## Schizosaccharomyces pombe sla1 – Actin cytoskeleton-regulatory complex protein sla1

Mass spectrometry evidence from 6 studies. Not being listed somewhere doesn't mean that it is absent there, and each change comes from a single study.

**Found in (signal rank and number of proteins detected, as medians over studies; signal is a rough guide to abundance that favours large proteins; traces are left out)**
* cultured cells — rank 680 of 1800 (4 studies, 130 to 910)

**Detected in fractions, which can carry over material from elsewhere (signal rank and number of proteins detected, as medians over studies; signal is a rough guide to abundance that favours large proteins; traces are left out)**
* cultured cells, culture medium — rank 480 of 2800 (1 study)

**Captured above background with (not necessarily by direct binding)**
* Bin3-Protein A pull-down vs untagged control pull-down — Protein A pull-downs from Schizosaccharomyces pombe cells — quantified only in Bin3 bait (n=2)